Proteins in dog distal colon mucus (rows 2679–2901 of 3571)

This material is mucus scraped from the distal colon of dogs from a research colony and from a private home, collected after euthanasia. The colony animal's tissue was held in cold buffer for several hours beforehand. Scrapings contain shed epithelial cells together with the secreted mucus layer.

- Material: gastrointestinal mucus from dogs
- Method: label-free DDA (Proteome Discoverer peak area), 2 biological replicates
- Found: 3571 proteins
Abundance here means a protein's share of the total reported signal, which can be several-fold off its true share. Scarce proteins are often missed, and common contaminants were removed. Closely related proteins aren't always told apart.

| Rank | Gene | Accession | Protein name | Abundance (ppm) |
| --- | --- | --- | --- | --- |
| 2679 | PKN2 | F1PHU4 | Protein kinase N2 | 6 |
| 2680 | ITPK1 | J9NW00 | Inositol-tetrakisphosphate 1-kinase | 6 |
| 2681 | VAMP8 | E2QUL2 | Vesicle associated membrane protein 8 | 6 |
| 2682 | PHPT1 | E2R1M6 | Phosphohistidine phosphatase 1 | 6 |
| 2683 | ATP6AP1 | A0A5F4CCB2 | ATPase H+ transporting accessory protein 1 | 6 |
| 2684 | GK5 | A0A5F4C9Q9 | Glycerol kinase 5 | 6 |
| 2685 | ATP7A | A0A5F4D4H4 | ATPase copper transporting alpha | 6 |
| 2686 | PIGU | A0A5F4DCI9 | Phosphatidylinositol glycan anchor biosynthesis class U | 6 |
| 2687 | MARCHF5 | E2RIR8 | Membrane associated ring-CH-type finger 5 | 5.9 |
| 2688 | TNIK | A0A5F4CYZ6 | TRAF2 and NCK interacting kinase | 5.9 |
| 2689 | AZGP1 | F1PDJ7 | Ig-like domain-containing protein | 5.9 |
| 2690 | SIRT2 | F1PTX2 | NAD-dependent protein deacetylase | 5.9 |
| 2691 | NUDCD2 | E2RSY6 | NudC domain containing 2 | 5.9 |
| 2692 | ITFG1 | A0A5F4C4J2 | Integrin alpha FG-GAP repeat containing 1 | 5.9 |
| 2693 | RAP2C | F1PPL6 | RAP2C, member of RAS oncogene family | 5.9 |
| 2694 | SERPINB10 | E2R081 | Serpin family B member 10 | 5.9 |
| 2695 | A0A5F4C7B0 | A0A5F4C7B0 | Uncharacterized protein | 5.9 |
| 2696 | COG7 | A0A5F4CA39 | Component of oligomeric golgi complex 7 | 5.9 |
| 2697 | RPL37A | A0A5F4CD83 | Ribosomal protein L37a | 5.9 |
| 2698 | LSP1 | A0A5F4C8K1 | Lymphocyte specific protein 1 | 5.9 |
| 2699 | FXR2 | E2R2H9 | FMR1 autosomal homolog 2 | 5.9 |
| 2700 | RDH13 | A0A5F4BV58 | Retinol dehydrogenase 13 | 5.9 |
| 2701 | KALRN | A0A5F4BZ73 | Kalirin RhoGEF kinase | 5.9 |
| 2702 | NLRP6 | E2QV00 | NLR family pyrin domain containing 6 | 5.8 |
| 2703 | EHBP1L1 | F1P7S2 | EH domain binding protein 1 like 1 | 5.8 |
| 2704 | SNRNP40 | J9PAP8 | Small nuclear ribonucleoprotein U5 subunit 40 | 5.8 |
| 2705 | MYO5A | J9NTT5 | Myosin VA | 5.8 |
| 2706 | LARP1 | A0A5F4DGY7 | La ribonucleoprotein domain family member 1 | 5.8 |
| 2707 | MRPL41 | E2R2N8 | Mitochondrial ribosomal protein L41 | 5.8 |
| 2708 | UBE4A | E2RPU3 | Ubiquitination factor E4A | 5.8 |
| 2709 | DENND4C | E2RP06 | DENN domain containing 4C | 5.8 |
| 2710 | COG6 | A0A5F4CEH0 | Conserved oligomeric Golgi complex subunit 6 | 5.8 |
| 2711 | TTC7A | A0A5F4CF76 | Tetratricopeptide repeat domain 7A | 5.8 |
| 2712 | TAB1 | F1PLP7 | TGF-beta activated kinase 1 (MAP3K7) binding protein 1 | 5.8 |
| 2713 | S100A5 | A0A5S6D4C5 | EF-hand domain-containing protein | 5.8 |
| 2714 | COQ8A | E2QXA2 | Coenzyme Q8A | 5.8 |
| 2715 | GAA | A0A5F4DE57 | Glucosidase alpha, acid | 5.8 |
| 2716 | MRPS17 | E2RAD3 | Uncharacterized protein | 5.8 |
| 2717 | PDK1 | F1PAD3 | Protein-serine/threonine kinase | 5.8 |
| 2718 | SERPINB11 | E2R078 | Serpin family B member 11 | 5.8 |
| 2719 | SART1 | F1P818 | Spliceosome associated factor 1, recruiter of U4/U6.U5 tri-snRNP | 5.8 |
| 2720 | OS9 | A0A5F4C557 | OS9 endoplasmic reticulum lectin | 5.7 |
| 2721 | ITM2B | F1PQ10 | Integral membrane protein 2B | 5.7 |
| 2722 | ZZEF1 | A0A5F4D9Y5 | Zinc finger ZZ-type and EF-hand domain containing 1 | 5.7 |
| 2723 | PEA15 | F1PIK5 | Proliferation and apoptosis adaptor protein 15 | 5.7 |
| 2724 | CYP51A1 | E2RB98 | Cytochrome P450 family 51 subfamily A member 1 | 5.7 |
| 2725 | DPYSL3 | A0A5F4C7H9 | Dihydropyrimidinase like 3 | 5.7 |
| 2726 | UBA2 | E2R837 | SUMO-activating enzyme subunit 2 | 5.7 |
| 2727 | NTAN1 | F1PPS3 | N-terminal asparagine amidase | 5.7 |
| 2728 | TCAF2 | F1PEB3 | Peptidase M60 domain-containing protein | 5.7 |
| 2729 | WASL | E2RCG1 | WASP like actin nucleation promoting factor | 5.7 |
| 2730 | STXBP3 | A0A5F4C1H0 | Syntaxin binding protein 3 | 5.7 |
| 2731 | KCNA10 | J9P8P1 | Potassium voltage-gated channel subfamily A member 10 | 5.7 |
| 2732 | MRPS7 | E2RFN7 | Mitochondrial ribosomal protein S7 | 5.7 |
| 2733 | CSTF3 | E2R479 | Cleavage stimulation factor subunit 3 | 5.7 |
| 2734 | EIF2B2 | E2QZN3 | Eukaryotic translation initiation factor 2B subunit beta | 5.6 |
| 2735 | RAB17 | F1PNL2 | RAB17, member RAS oncogene family | 5.6 |
| 2736 | SRRM2 | A0A5F4CHN1 | Serine/arginine repetitive matrix 2 | 5.6 |
| 2737 | ZADH2 | E2R136 | Zinc binding alcohol dehydrogenase domain containing 2 | 5.6 |
| 2738 | CTNNBL1 | A0A5F4CIC1 | Catenin beta like 1 | 5.6 |
| 2739 | ACSS3 | A0A5F4C397 | Acyl-CoA synthetase short chain family member 3 | 5.6 |
| 2740 | SNX7 | A0A5F4DA53 | Sorting nexin 7 | 5.6 |
| 2741 | MRPL50 | J9P5S7 | Mitochondrial ribosomal protein L50 | 5.6 |
| 2742 | UBE4B | A0A5F4CQ20 | Ubiquitination factor E4B | 5.6 |
| 2743 | PDP2 | F1P6W4 | Pyruvate dehyrogenase phosphatase catalytic subunit 2 | 5.6 |
| 2744 | GMPS | F1P9U2 | Uncharacterized protein | 5.6 |
| 2745 | COPS7A | A0A5F4D3X8 | COP9 signalosome subunit 7A | 5.5 |
| 2746 | SKIV2L | E2RSD6 | Ski2 like RNA helicase | 5.5 |
| 2747 | AKTIP | E2R928 | AKT interacting protein | 5.5 |
| 2748 | HDHD2 | F1PKZ7 | Haloacid dehalogenase like hydrolase domain containing 2 | 5.5 |
| 2749 | OTC | E2RD27 | Ornithine carbamoyltransferase | 5.5 |
| 2750 | SPECC1 | F1PEF9 | Sperm antigen with calponin homology and coiled-coil domains 1 | 5.5 |
| 2751 | HAT1 | A0A5F4DCD1 | Histone acetyltransferase type B catalytic subunit | 5.5 |
| 2752 | GCC2 | A0A5F4DDW1 | GRIP and coiled-coil domain containing 2 | 5.4 |
| 2753 | ACSF3 | A0A5F4C6I6 | Acyl-CoA synthetase family member 3 | 5.4 |
| 2754 | SH3BGRL | E2RH95 | SH3 domain-binding glutamic acid-rich-like protein | 5.4 |
| 2755 | MTA3 | A0A5F4CSI7 | Metastasis associated 1 family member 3 | 5.4 |
| 2756 | PPP1R11 | E2RAW7 | Protein phosphatase 1 regulatory inhibitor subunit 11 | 5.4 |
| 2757 | ACTL6B | E2RCX1 | Actin like 6B | 5.4 |
| 2758 | EXOC1 | J9P1R6 | Exocyst complex component 1 | 5.4 |
| 2759 | MGAT1 | E2RFM5 | Mannosyl (alpha-1,3-)-glycoprotein beta-1,2-N-acetylglucosaminyltransferase | 5.4 |
| 2760 | RARS2 | E2R9K6 | Arginyl-tRNA synthetase 2, mitochondrial | 5.4 |
| 2761 | TMEM30A | A0A5F4DFG7 | Cell cycle control protein | 5.4 |
| 2762 | BABAM2 | E2RMP1 | BRISC and BRCA1 A complex member 2 | 5.4 |
| 2763 | TMEM214 | E2RCJ3 | Transmembrane protein 214 | 5.4 |
| 2764 | ABRAXAS2 | E2RM59 | Abraxas 2, BRISC complex subunit | 5.4 |
| 2765 | CDC5L | E2RLP4 | Cell division cycle 5 like | 5.4 |
| 2766 | J9P0D4 | J9P0D4 | Ig-like domain-containing protein | 5.4 |
| 2767 | SNX17 | E2RFE5 | Sorting nexin 17 | 5.4 |
| 2768 | SCFD2 | A0A5F4CU45 | Sec1 family domain containing 2 | 5.4 |
| 2769 | DHRS13 | F1PPL5 | Flotillin | 5.4 |
| 2770 | CLCC1 | A0A5F4CZH1 | Chloride channel CLIC like 1 | 5.4 |
| 2771 | HSD17B2 | F1PE36 | Hydroxysteroid 17-beta dehydrogenase 2 | 5.3 |
| 2772 | GCNT3 | E2R3H5 | Glucosaminyl (N-acetyl) transferase 3, mucin type | 5.3 |
| 2773 | CUL5 | F1P9Q4 | Cullin 5 | 5.3 |
| 2774 | CALCOCO2 | J9P4J6 | Calcium binding and coiled-coil domain 2 | 5.3 |
| 2775 | UBXN6 | F6Y591 | UBX domain protein 6 | 5.3 |
| 2776 | KYAT3 | E2RPG4 | Kynurenine aminotransferase 3 | 5.3 |
| 2777 | MPO | F1PQ52 | Myeloperoxidase | 5.3 |
| 2778 | LSM7 | F1Q1B1 | Sm domain-containing protein | 5.3 |
| 2779 | UBE2H | A0A5F4CVR4 | Ubiquitin conjugating enzyme E2 H | 5.3 |
| 2780 | MRPS11 | E2R6F3 | Mitochondrial ribosomal protein S11 | 5.2 |
| 2781 | IPO9 | F1PS41 | Importin 9 | 5.2 |
| 2782 | MICOS13 | E2QZA1 | MICOS complex subunit MIC13 | 5.2 |
| 2783 | STAT6 | A0A0I9QQS7 | Signal transducer and activator of transcription | 5.2 |
| 2784 | DTX3L | F1PEV3 | Deltex E3 ubiquitin ligase 3L | 5.2 |
| 2785 | SQSTM1 | F1P6L5 | Sequestosome 1 | 5.2 |
| 2786 | RTN4IP1 | F6V4D2 | Reticulon 4 interacting protein 1 | 5.2 |
| 2787 | ANKRD28 | A0A5F4CKR0 | Ankyrin repeat domain 28 | 5.2 |
| 2788 | EXOC3 | F1PX56 | Exocyst complex component 3 | 5.2 |
| 2789 | A0A5F4BYG2 | A0A5F4BYG2 | Ig-like domain-containing protein | 5.2 |
| 2790 | TNS3 | A0A5F4CBR1 | Tensin 3 | 5.2 |
| 2791 | LSS | F1PD82 | Terpene cyclase/mutase family member | 5.2 |
| 2792 | CERS6 | J9NRI1 | Ceramide synthase 6 | 5.2 |
| 2793 | AKAP9 | A0A5F4C6R6 | A-kinase anchoring protein 9 | 5.1 |
| 2794 | SPO11 | E2RSV2 | SPO11 initiator of meiotic double stranded breaks | 5.1 |
| 2795 | GALT | E2RB65 | Galactose-1-phosphate uridylyltransferase | 5.1 |
| 2796 | RAVER1 | A0A5F4D523 | Uncharacterized protein | 5.1 |
| 2797 | POLR2A | J9NW09 | DNA-directed RNA polymerase subunit | 5.1 |
| 2798 | PPP1R9A | A0A5F4C492 | Protein phosphatase 1 regulatory subunit 9A | 5.1 |
| 2799 | MIER1 | J9NW06 | MIER1 transcriptional regulator | 5.1 |
| 2800 | MYG1 | F1PQM3 | Chromosome 27 C12orf10 homolog | 5.1 |
| 2801 | DEGS1 | F1PVA3 | Delta 4-desaturase, sphingolipid 1 | 5.1 |
| 2802 | PCDH1 | A0A5F4D6J0 | Protocadherin 1 | 5.1 |
| 2803 | HSPB6 | F1PWM7 | Heat shock protein family B (small) member 6 | 5.1 |
| 2804 | NMI | E2R945 | N-myc and STAT interactor | 5.1 |
| 2805 | PSMD9 | J9NSU9 | Proteasome 26S subunit, non-ATPase 9 | 5.1 |
| 2806 | ECHDC3 | F1PAH9 | Enoyl-CoA hydratase domain containing 3 | 5.1 |
| 2807 | OXSM | E2R866 | 3-oxoacyl-[acyl-carrier-protein] synthase, mitochondrial | 5.1 |
| 2808 | RASSF6 | F1Q3R4 | Ras association domain family member 6 | 5.1 |
| 2809 | STRN3 | J9P4U1 | Striatin 3 | 5 |
| 2810 | SERPIND1 | E2RLN1 | Serpin family D member 1 | 5 |
| 2811 | HPDL | E2RG97 | 4-hydroxyphenylpyruvate dioxygenase | 5 |
| 2812 | TAMM41 | J9JH90 | Phosphatidate cytidylyltransferase, mitochondrial | 5 |
| 2813 | CDK5 | A0A5F4CCB1 | Cyclin dependent kinase 5 | 5 |
| 2814 | ARMC8 | A0A5F4CAX1 | Armadillo repeat containing 8 | 5 |
| 2815 | PRPSAP2 | A0A5F4D1R3 | Phosphoribosyl pyrophosphate synthetase associated protein 2 | 5 |
| 2816 | NUP205 | A0A5F4CN34 | Nucleoporin 205 | 5 |
| 2817 | CERT1 | A0A5F4CGB3 | Ceramide transporter 1 | 5 |
| 2818 | PRRC2C | A0A5F4DA34 | Proline rich coiled-coil 2C | 5 |
| 2819 | ERAP2 | F1PZG5 | Aminopeptidase | 5 |
| 2820 | MYD88 | A0A5F4BUC4 | Myeloid differentiation primary response protein MyD88 | 5 |
| 2821 | CDK18 | F1PBY2 | Cyclin dependent kinase 18 | 5 |
| 2822 | FCSK | A0A5F4D2M0 | Fucose kinase | 5 |
| 2823 | THOC2 | J9PB31 | THO complex 2 | 5 |
| 2824 | MRPL16 | J9NVJ0 | Ribosomal_L16 domain-containing protein | 4.9 |
| 2825 | POSTN | A0A5F4CN27 | Periostin | 4.9 |
| 2826 | IFIT5 | A0A5F4DG27 | Interferon induced protein with tetratricopeptide repeats 5 | 4.9 |
| 2827 | SBDS | E2R2W6 | SBDS ribosome maturation factor | 4.9 |
| 2828 | OGT | A0A5F4BRZ4 | O-linked N-acetylglucosamine (GlcNAc) transferase | 4.9 |
| 2829 | UPF2 | E2RL95 | UPF2 regulator of nonsense mediated mRNA decay | 4.9 |
| 2830 | SMCHD1 | A0A5F4BSV9 | Structural maintenance of chromosomes flexible hinge domain containing 1 | 4.9 |
| 2831 | METTL7A | J9NTA1 | Methyltransferase like 7A | 4.9 |
| 2832 | PPIP5K2 | A0A5F4BVF8 | Inositol hexakisphosphate and diphosphoinositol-pentakisphosphate kinase | 4.8 |
| 2833 | CHMP7 | A0A5F4CJA3 | Charged multivesicular body protein 7 | 4.8 |
| 2834 | BRAP | F1PGI5 | BRCA1 associated protein | 4.8 |
| 2835 | HID1 | F1PV04 | HID1 domain containing | 4.8 |
| 2836 | BCS1L | E2RE50 | BCS1 homolog, ubiquinol-cytochrome c reductase complex chaperone | 4.8 |
| 2837 | AGO2 | A0A5F4DIH6 | Protein argonaute-2 | 4.8 |
| 2838 | LZTFL1 | E2RTL3 | Leucine zipper transcription factor like 1 | 4.8 |
| 2839 | TRRAP | A0A5F4CZ57 | Transformation/transcription domain associated protein | 4.8 |
| 2840 | CCP110 | F1PGW5 | Centriolar coiled-coil protein 110 | 4.8 |
| 2841 | RAB3GAP2 | A0A5F4CI07 | RAB3 GTPase activating non-catalytic protein subunit 2 | 4.8 |
| 2842 | HCLS1 | E2R7N4 | Hematopoietic cell-specific Lyn substrate 1 | 4.8 |
| 2843 | PTPRF | A0A5F4CDA2 | Protein tyrosine phosphatase receptor type F | 4.8 |
| 2844 | COPG2 | A0A5F4DFH7 | Coatomer subunit gamma | 4.7 |
| 2845 | TMCC3 | F1PX00 | Transmembrane and coiled-coil domain family 3 | 4.7 |
| 2846 | UFSP2 | A0A5F4DG31 | UFM1 specific peptidase 2 | 4.7 |
| 2847 | USP10 | A0A5F4CU79 | Ubiquitin carboxyl-terminal hydrolase | 4.7 |
| 2848 | DUSP3 | J9P5Y9 | Dual specificity protein phosphatase | 4.7 |
| 2849 | NUP37 | E2R488 | Nucleoporin 37 | 4.7 |
| 2850 | ARHGEF7 | E2R427 | Rho guanine nucleotide exchange factor 7 | 4.7 |
| 2851 | VNN1 | E2QYS4 | Pantetheinase | 4.7 |
| 2852 | TNPO2 | A0A5F4CEZ8 | Transportin 2 | 4.7 |
| 2853 | SIGIRR | F1PY07 | Single Ig and TIR domain containing | 4.7 |
| 2854 | ABCB6 | A0A5F4DB77 | ATP binding cassette subfamily B member 6 | 4.7 |
| 2855 | XPO4 | J9P881 | Exportin 4 | 4.7 |
| 2856 | TRIP11 | A0A5F4C5E3 | Thyroid hormone receptor interactor 11 | 4.7 |
| 2857 | F1PM00 | F1PM00 | Uncharacterized protein | 4.7 |
| 2858 | DBN1 | J9NXT9 | Drebrin 1 | 4.7 |
| 2859 | A0A5F4CVM2 | A0A5F4CVM2 | Uncharacterized protein | 4.7 |
| 2860 | PDS5A | E2R7R4 | Uncharacterized protein | 4.6 |
| 2861 | METAP2 | E2R1P9 | Methionine aminopeptidase 2 | 4.6 |
| 2862 | PNN | F1PMU1 | Pinin | 4.6 |
| 2863 | TMTC3 | E2QUG9 | Transmembrane O-mannosyltransferase targeting cadherins 3 | 4.6 |
| 2864 | TRIM16 | J9P378 | Uncharacterized protein | 4.6 |
| 2865 | COPS7B | A0A5F4CDI5 | COP9 signalosome subunit 7B | 4.6 |
| 2866 | SEC62 | J9NUW8 | Translocation protein SEC62 | 4.6 |
| 2867 | ATP8B4 | F1PJA4 | Phospholipid-transporting ATPase | 4.6 |
| 2868 | TUBG1 | F1PCT3 | Tubulin gamma chain | 4.6 |
| 2869 | FOXRED1 | E2RNI5 | FAD dependent oxidoreductase domain containing 1 | 4.6 |
| 2870 | CMBL | E2RF91 | Carboxymethylenebutenolidase homolog | 4.6 |
| 2871 | TPD52L2 | A0A5F4BW71 | TPD52 like 2 | 4.6 |
| 2872 | MRPS18B | E2R2K6 | Mitochondrial ribosomal protein S18B | 4.5 |
| 2873 | TBCD | J9P9C9 | Tubulin folding cofactor D | 4.5 |
| 2874 | UBP1 | A0A5F4BV85 | Upstream binding protein 1 | 4.5 |
| 2875 | ABI1 | A0A5F4CR77 | Abl interactor 1 | 4.5 |
| 2876 | FAF2 | A0A5F4DL11 | Fas associated factor family member 2 | 4.5 |
| 2877 | SNW1 | J9P334 | SNW domain containing 1 | 4.5 |
| 2878 | TRPM6 | J9P1K5 | Transient receptor potential cation channel subfamily M member 6 | 4.5 |
| 2879 | IKBKG | F1Q438 | Inhibitor of nuclear factor kappa B kinase regulatory subunit gamma | 4.5 |
| 2880 | MFN2 | E2R3M9 | Mitofusin 2 | 4.5 |
| 2881 | SCYL1 | J9NZ80 | SCY1 like pseudokinase 1 | 4.5 |
| 2882 | EEF1AKNMT | F1PDJ6 | Methyltransf_11 domain-containing protein | 4.5 |
| 2883 | KCNH7 | A0A5F4CYD2 | Potassium voltage-gated channel subfamily H member 7 | 4.5 |
| 2884 | VRK1 | A0A5F4DDS0 | VRK serine/threonine kinase 1 | 4.5 |
| 2885 | FN3KRP | H9GWC7 | Fructosamine 3 kinase related protein | 4.5 |
| 2886 | CCDC88B | A0A5F4DFC9 | Non-specific serine/threonine protein kinase | 4.5 |
| 2887 | PSMG2 | A0A5F4DHH8 | Proteasome assembly chaperone 2 | 4.5 |
| 2888 | DDX42 | A0A5F4BV04 | DEAD-box helicase 42 | 4.5 |
| 2889 | USP11 | J9PB02 | Ubiquitin carboxyl-terminal hydrolase 11 | 4.5 |
| 2890 | DNAH9 | A0A5F4CJ19 | Dynein axonemal heavy chain 9 | 4.5 |
| 2891 | TLE3 | F1PKX6 | TLE family member 3, transcriptional corepressor | 4.5 |
| 2892 | STRN | F1P999 | Striatin | 4.4 |
| 2893 | KIFBP | E2QTI7 | KIF1 binding protein | 4.4 |
| 2894 | HIKESHI | J9P373 | Heat shock protein nuclear import factor hikeshi | 4.4 |
| 2895 | LRP1 | E2R4Q1 | LDL receptor related protein 1 | 4.4 |
| 2896 | LBR | A0A5F4C7E7 | Lamin B receptor | 4.4 |
| 2897 | RABEP2 | F1PJJ0 | Rabaptin, RAB GTPase binding effector protein 2 | 4.4 |
| 2898 | ANKH | A0A5F4D790 | ANKH inorganic pyrophosphate transport regulator | 4.4 |
| 2899 | ACP6 | A0A5F4CLW2 | Acid phosphatase 6, lysophosphatidic | 4.4 |
| 2900 | SLC22A23 | F1PQ66 | Solute carrier family 22 member 23 | 4.4 |
| 2901 | CNNM4 | A0A5F4D5Y7 | Cyclin and CBS domain divalent metal cation transport mediator 4 | 4.4 |